P01063 Bowman-Birk type proteinase inhibitor C-II in Glycine max

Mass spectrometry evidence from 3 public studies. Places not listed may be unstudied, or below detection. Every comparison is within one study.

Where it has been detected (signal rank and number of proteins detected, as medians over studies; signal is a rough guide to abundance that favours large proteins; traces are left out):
alternative protein food	#130 of 4300 (1 study)
seed	#120 of 3500 (1 study)
tofu	#110 of 1300 (1 study)